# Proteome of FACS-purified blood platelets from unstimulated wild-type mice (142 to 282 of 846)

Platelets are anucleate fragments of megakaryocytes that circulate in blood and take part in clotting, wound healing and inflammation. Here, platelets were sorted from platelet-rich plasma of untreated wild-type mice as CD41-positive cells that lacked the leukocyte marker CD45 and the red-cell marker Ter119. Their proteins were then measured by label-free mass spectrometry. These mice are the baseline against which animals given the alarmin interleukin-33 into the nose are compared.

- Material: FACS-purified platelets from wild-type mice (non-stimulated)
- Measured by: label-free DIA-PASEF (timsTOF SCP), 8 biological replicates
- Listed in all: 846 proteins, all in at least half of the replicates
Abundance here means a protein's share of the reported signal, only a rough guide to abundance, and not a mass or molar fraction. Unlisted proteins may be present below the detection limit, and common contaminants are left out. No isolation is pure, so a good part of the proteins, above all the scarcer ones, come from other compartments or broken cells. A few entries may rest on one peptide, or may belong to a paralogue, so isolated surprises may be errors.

| rank | gene name | accession | description | amount (%) | usual location |
| --- | --- | --- | --- | --- | --- |
| 142 | Pafah1b1 | P63005 | Platelet-activating factor acetylhydrolase IB subunit beta | 0.1 | cytoplasm and cytoskeleton |
| 143 | Xpnpep1 | Q6P1B1 | Xaa-Pro aminopeptidase 1 | 0.1 | cytoplasm and cytosol |
| 144 | Pebp1 | P70296 | Phosphatidylethanolamine-binding protein 1 | 0.099 | cytoplasm |
| 145 | Ctsz | Q9WUU7 | Cathepsin Z | 0.098 | lysosome |
| 146 | Ttr | P07309 | Transthyretin | 0.098 | secreted |
| 147 | Hpx | Q91X72 | Hemopexin | 0.097 | secreted |
| 148 | Fabp5 | Q05816 | Fatty acid-binding protein 5 | 0.096 | cytoplasm and nucleus |
| 149 | Rab10 | P61027 | Ras-related protein Rab-10 | 0.096 | cytoplasmic vesicle membrane and Golgi |
| 150 | Rab6a/Rab6b | P35279 | Ras-related protein Rab-6A | 0.095 | Golgi and cytoplasmic vesicle |
| 151 | Capns1/Capns2 | O88456 | Calpain small subunit 1 | 0.095 | cytoplasm and cell membrane |
| 152 | Pde5a | Q8CG03 | cGMP-specific 3',5'-cyclic phosphodiesterase | 0.094 |  |
| 153 | Snd1 | Q78PY7 | Staphylococcal nuclease domain-containing protein 1 | 0.094 | cytoplasm and nucleus |
| 154 | Mgam | B5THE2 | Maltase-glucoamylase | 0.093 |  |
| 155 | Ltbp1 | Q8CG19 | Latent-transforming growth factor beta-binding protein 1 | 0.093 | secreted and extracellular space |
| 156 | Fhl1 | P97447 | Four and a half LIM domains protein 1 | 0.092 | cytoplasm and nucleus |
| 157 | C3 | P01027 | Complement C3 | 0.092 | secreted and cell surface |
| 158 | Pgd | Q9DCD0 | 6-phosphogluconate dehydrogenase, decarboxylating | 0.092 | cytoplasm |
| 159 | Tkt | P40142 | Transketolase | 0.092 |  |
| 160 | Galk1 | Q9R0N0 | Galactokinase | 0.091 |  |
| 161 | Cycs | P62897 | Cytochrome c, somatic | 0.091 | mitochondrion |
| 162 | Tsc22d1/Tsc22d2 | P62500 | TSC22 domain family protein 1 | 0.09 | cytoplasm and nucleus |
| 163 | Msn | P26041 | Moesin | 0.09 | cell membrane and cytoplasm |
| 164 | Ppp1ca | P62137 | Serine/threonine-protein phosphatase PP1-alpha catalytic subunit | 0.09 | cytoplasm and nucleus |
| 165 | Atp5f1c | Q91VR2 | ATP synthase F(1) complex subunit gamma, mitochondrial | 0.089 | mitochondrion |
| 166 | Gla | P51569 | Alpha-galactosidase A | 0.088 | lysosome |
| 167 | Aqp1 | Q02013 | Aquaporin-1 | 0.088 | cell membrane |
| 168 | Ppard | P35396 | Peroxisome proliferator-activated receptor delta | 0.088 | nucleus |
| 169 | Pdia6 | Q922R8 | Protein disulfide-isomerase A6 | 0.088 | endoplasmic reticulum and cell membrane |
| 170 | Igkc | P01837 | Immunoglobulin kappa constant | 0.087 |  |
| 171 | Pygm/Pygb | Q9WUB3 | Glycogen phosphorylase, muscle form | 0.086 |  |
| 172 | Cotl1 | Q9CQI6 | Coactosin-like protein | 0.085 | cytoplasm and cytoskeleton |
| 173 | Clic1 | Q9Z1Q5 | Chloride intracellular channel protein 1 | 0.085 | nucleus and cytoplasm |
| 174 | Mdh1 | P14152 | Malate dehydrogenase, cytoplasmic | 0.085 | cytoplasm and cytosol |
| 175 | Ca2 | P00920 | Carbonic anhydrase 2 | 0.085 | cytoplasm and cell membrane |
| 176 | Taldo1 | Q93092 | Transaldolase | 0.085 | nucleus and cytoplasm |
| 177 | Prdx3 | P20108 | Thioredoxin-dependent peroxide reductase, mitochondrial | 0.085 | mitochondrion and cytoplasm |
| 178 | Arpc3 | Q9JM76 | Actin-related protein 2/3 complex subunit 3 | 0.085 | cytoplasm and cytoskeleton |
| 179 | Gmpr | Q9DCZ1 | GMP reductase 1 | 0.084 |  |
| 180 | Cox7c | P17665 | Cytochrome c oxidase subunit 7C, mitochondrial | 0.083 | mitochondrion |
| 181 | Ywhaq | P68254 | 14-3-3 protein theta | 0.083 | cytoplasm |
| 182 | Actr3 | Q99JY9 | Actin-related protein 3 | 0.082 | cytoplasm and cytoskeleton |
| 183 | Dync1h1 | Q9JHU4 | Cytoplasmic dynein 1 heavy chain 1 | 0.082 | cytoplasm and cytoskeleton |
| 184 | Arhgdib | Q61599 | Rho GDP-dissociation inhibitor 2 | 0.081 | cytoplasm and cytosol |
| 185 | Prkcsh | O08795 | Glucosidase 2 subunit beta | 0.08 | endoplasmic reticulum |
| 186 | Atp5f1a | Q03265 | ATP synthase F(1) complex subunit alpha, mitochondrial | 0.079 | mitochondrion and cell membrane |
| 187 | Slc2a3 | P32037 | Solute carrier family 2, facilitated glucose transporter member 3 | 0.078 | cell membrane and perikaryon |
| 188 | Atp5me | Q06185 | ATP synthase F(0) complex subunit e, mitochondrial | 0.078 | mitochondrion |
| 189 | Hcls1 | P49710 | Hematopoietic lineage cell-specific protein | 0.078 | mitochondrion |
| 190 | Spcs2 | Q9CYN2 | Signal peptidase complex subunit 2 | 0.077 | endoplasmic reticulum |
| 191 | Ctsd | P18242 | Cathepsin D | 0.076 | lysosome and melanosome |
| 192 | Lgals1 | P16045 | Galectin-1 | 0.076 | secreted and extracellular space |
| 193 | S100a9 | P31725 | Protein S100-A9 | 0.076 | secreted and cytoplasm |
| 194 | Vamp8 | O70404 | Vesicle-associated membrane protein 8 | 0.075 | lysosome and late endosome membrane |
| 195 | Serpina1a/Serpina1b/Serpina1c/… | P07758 | Alpha-1-antitrypsin 1-1 | 0.074 | secreted |
| 196 | Mmrn1 | B2RPV6 | Multimerin-1 | 0.073 | secreted |
| 197 | Sptbn1 | Q62261 | Spectrin beta chain, non-erythrocytic 1 | 0.073 | cytoplasm and cytoskeleton |
| 198 | Eef1g | Q9D8N0 | Elongation factor 1-gamma | 0.073 |  |
| 199 | Rtn4 | Q99P72 | Reticulon-4 | 0.073 | endoplasmic reticulum and cell membrane |
| 200 | Cs | Q9CZU6 | Citrate synthase, mitochondrial | 0.073 | mitochondrion |
| 201 | Cltc | Q68FD5 | Clathrin heavy chain 1 | 0.071 | cytoplasmic vesicle membrane and membrane |
| 202 | Sptan1 | P16546 | Spectrin alpha chain, non-erythrocytic 1 | 0.07 | cytoplasm and cytoskeleton |
| 203 | Cyb5a | P56395 | Cytochrome b5 | 0.07 | endoplasmic reticulum and microsome membrane |
| 204 | Gp1ba | O35930 | Platelet glycoprotein Ib alpha chain | 0.07 | membrane |
| 205 | Psmb8 | P28063 | Proteasome subunit beta type-8 | 0.07 | cytoplasm and nucleus |
| 206 | Grb2 | Q60631 | Growth factor receptor-bound protein 2 | 0.069 | nucleus and cytoplasm |
| 207 | Itgb1 | P09055 | Integrin beta-1 | 0.068 | cell membrane and cell projection |
| 208 | Gdi1 | P50396 | Rab GDP dissociation inhibitor alpha | 0.068 | cytoplasm and Golgi |
| 209 | Gnai2 | P08752 | Guanine nucleotide-binding protein G(i) subunit alpha-2 | 0.067 | cytoplasm and cytoskeleton |
| 210 | Crip1 | P63254 | Cysteine-rich protein 1 | 0.067 |  |
| 211 | Dsp | E9Q557 | Desmoplakin | 0.067 | cell junction and desmosome |
| 212 | Ehd2/Ehd4 | Q8BH64 | EH domain-containing protein 2 | 0.067 | cell membrane and membrane |
| 213 | Canx | P35564 | Calnexin | 0.066 | endoplasmic reticulum and mitochondrion |
| 214 | Mpig6b | D7PDD4 | Megakaryocyte and platelet inhibitory receptor G6b | 0.066 | cell membrane |
| 215 | Got2 | P05202 | Aspartate aminotransferase, mitochondrial | 0.066 | mitochondrion and cell membrane |
| 216 | Rbm3 | O89086 | RNA-binding protein 3 | 0.065 | nucleus and cytoplasm |
| 217 | Cstb | Q62426 | Cystatin-B | 0.065 | cytoplasm |
| 218 | Cttn | Q60598 | Src substrate cortactin | 0.064 | cytoplasm and cytoskeleton |
| 219 | Snap23 | O09044 | Synaptosomal-associated protein 23 | 0.064 | cell membrane and synapse |
| 220 | Crk | Q64010 | Adapter molecule crk | 0.064 | cytoplasm and cell membrane |
| 221 | Mbnl1 | Q9JKP5 | Muscleblind-like protein 1 | 0.063 | nucleus and cytoplasm |
| 222 | Arf5 | P84084 | ADP-ribosylation factor 5 | 0.063 | Golgi and cytoplasm |
| 223 | Dnajb11 | Q99KV1 | DnaJ homolog subfamily B member 11 | 0.063 | endoplasmic reticulum |
| 224 | Eml2 | Q7TNG5 | Echinoderm microtubule-associated protein-like 2 | 0.063 | cytoplasm and cytoskeleton |
| 225 | Ran | P62827 | GTP-binding nuclear protein Ran | 0.062 | nucleus and cytoplasm |
| 226 | H1-2/H1-4/H1-1/… | P15864 | Histone H1.2 | 0.062 | nucleus and chromosome |
| 227 | B2m | P01887 | Beta-2-microglobulin | 0.061 | secreted |
| 228 | Anp32a/Anp32b/Anp32c | O35381 | Acidic leucine-rich nuclear phosphoprotein 32 family member A | 0.061 | nucleus and cytoplasm |
| 229 | Usp5 | P56399 | Ubiquitin carboxyl-terminal hydrolase 5 | 0.06 | cytoplasm and stress granule |
| 230 | Rasgrp2 | Q9QUG9 | RAS guanyl-releasing protein 2 | 0.06 | cytoplasm and cytosol |
| 231 | Anxa1 | P10107 | Annexin A1 | 0.06 | nucleus and cytoplasm |
| 232 | Vasp | P70460 | Vasodilator-stimulated phosphoprotein | 0.059 | cytoplasm and cytoskeleton |
| 233 | H2ac4/H2ac6/H2ac7/… | C0HKE1 | Histone H2A type 1-B | 0.059 | nucleus and chromosome |
| 234 | Prdx2 | Q61171 | Peroxiredoxin-2 | 0.059 | cytoplasm |
| 235 | H2-D1 | P01899 | H-2 class I histocompatibility antigen, D-B alpha chain | 0.059 | membrane |
| 236 | Myl12b | Q3THE2 | Myosin regulatory light chain 12B | 0.059 |  |
| 237 | Psma1 | Q9R1P4 | Proteasome subunit alpha type-1 | 0.058 | cytoplasm and nucleus |
| 238 | Mapre1 | Q61166 | Microtubule-associated protein RP/EB family member 1 | 0.058 | cytoplasm and cytoskeleton |
| 239 | Pros1 | Q08761 | Vitamin K-dependent protein S | 0.058 | secreted |
| 240 | Ywhag | P61982 | 14-3-3 protein gamma | 0.057 | cytoplasm and cytosol |
| 241 | Rpn1 | Q91YQ5 | Dolichyl-diphosphooligosaccharide--protein glycosyltransferase subunit 1 | 0.056 | endoplasmic reticulum |
| 242 | Psmb5 | O55234 | Proteasome subunit beta type-5 | 0.056 | cytoplasm and nucleus |
| 243 | Twf1/Twf2 | Q91YR1 | Twinfilin-1 | 0.056 | cytoplasm and cytoskeleton |
| 244 | Sri | Q6P069 | Sorcin | 0.055 | cytoplasm and sarcoplasmic reticulum membrane |
| 245 | Rps7 | P62082 | Small ribosomal subunit protein eS7 | 0.055 | cytoplasm and cytoskeleton |
| 246 | Stx11 | Q9D3G5 | Syntaxin-11 | 0.055 | membrane and Golgi |
| 247 | Kalrn | A2CG49 | Kalirin | 0.055 | cytoplasm and cytoskeleton |
| 248 | Stim1 | P70302 | Stromal interaction molecule 1 | 0.054 | cell membrane and endoplasmic reticulum |
| 249 | Gpd2 | Q64521 | Glycerol-3-phosphate dehydrogenase, mitochondrial | 0.054 | mitochondrion |
| 250 | Tubb2a/Tubb2b | Q7TMM9 | Tubulin beta-2A chain | 0.054 | cytoplasm and cytoskeleton |
| 251 | F5 | O88783 | Coagulation factor V | 0.054 | secreted |
| 252 | Oxct1 | Q9D0K2 | Succinyl-CoA:3-ketoacid coenzyme A transferase 1, mitochondrial | 0.054 | mitochondrion |
| 253 | Psma6 | Q9QUM9 | Proteasome subunit alpha type-6 | 0.054 | cytoplasm and nucleus |
| 254 | Tuba3a/Tuba1a/Tuba1c/… | P05214 | Tubulin alpha-3 chain | 0.054 | cytoplasm and cytoskeleton |
| 255 | Ube2l3 | P68037 | Ubiquitin-conjugating enzyme E2 L3 | 0.053 | nucleus and cytoplasm |
| 256 | Lrpap1 | P55302 | Alpha-2-macroglobulin receptor-associated protein | 0.053 | rough endoplasmic reticulum lumen and endoplasmic reticulum |
| 257 | Ogdh | Q60597 | 2-oxoglutarate dehydrogenase complex component E1 | 0.053 | mitochondrion and nucleus |
| 258 | Sorcs1 | Q9JLC4 | VPS10 domain-containing receptor SorCS1 | 0.052 | membrane |
| 259 | Tcp1 | P11983 | T-complex protein 1 subunit alpha | 0.052 | cytoplasm and cytosol |
| 260 | Hsp90ab1 | P11499 | Heat shock protein HSP 90-beta | 0.052 | cytoplasm and melanosome |
| 261 | Rab14 | Q91V41 | Ras-related protein Rab-14 | 0.052 | recycling endosome and early endosome membrane |
| 262 | Pdia4 | P08003 | Protein disulfide-isomerase A4 | 0.052 | endoplasmic reticulum and melanosome |
| 263 | Fn1 | P11276 | Fibronectin | 0.051 | secreted and extracellular space |
| 264 | Acadl | A0A0R4J083 | Long-chain specific acyl-CoA dehydrogenase, mitochondrial | 0.051 |  |
| 265 | Bcap31 | Q61335 | B-cell receptor-associated protein 31 | 0.051 | endoplasmic reticulum |
| 266 | Ifi47 | Q61635 | GTP-binding protein | 0.051 |  |
| 267 | Pcmt1 | P23506 | Protein-L-isoaspartate(D-aspartate) O-methyltransferase | 0.051 | cytoplasm and cytosol |
| 268 | Hnrnpa2b1 | O88569 | Heterogeneous nuclear ribonucleoproteins A2/B1 | 0.051 | nucleus and nucleoplasm |
| 269 | Wars1 | P32921 | Tryptophan--tRNA ligase, cytoplasmic | 0.051 | cytoplasm |
| 270 | Pdha1 | P35486 | Pyruvate dehydrogenase E1 component subunit alpha, somatic form, mitochondrial | 0.05 | mitochondrion |
| 271 | Prkaca/Prkacb | P05132 | cAMP-dependent protein kinase catalytic subunit alpha | 0.05 | cytoplasm and cell membrane |
| 272 | Rps9 | Q6ZWN5 | Small ribosomal subunit protein uS4 | 0.05 | cytoplasm and nucleus |
| 273 | Ptbp1 | P17225 | Polypyrimidine tract-binding protein 1 | 0.05 | nucleus |
| 274 | Mvp | Q9EQK5 | Major vault protein | 0.049 | cytoplasm and nucleus |
| 275 | Vps35 | Q9EQH3 | Vacuolar protein sorting-associated protein 35 | 0.049 | cytoplasm and membrane |
| 276 | Ltf | P08071 | Lactotransferrin | 0.049 | secreted and cytoplasmic granule |
| 277 | Nap1l4 | Q78ZA7 | Nucleosome assembly protein 1-like 4 | 0.049 | nucleus and cytoplasm |
| 278 | Gpx4 | O70325 | Phospholipid hydroperoxide glutathione peroxidase GPX4 | 0.048 | mitochondrion and cytoplasm |
| 279 | Hspd1 | P63038 | 60 kDa heat shock protein, mitochondrial | 0.048 | mitochondrion |
| 280 | Hk1 | P17710 | Hexokinase-1 | 0.048 | mitochondrion and cytoplasm |
| 281 | Fhod1 | Q6P9Q4 | FH1/FH2 domain-containing protein 1 | 0.047 | cytoplasm and cytosol |
| 282 | Fkbp1a | P26883 | Peptidyl-prolyl cis-trans isomerase FKBP1A | 0.047 | cytoplasm and cytosol |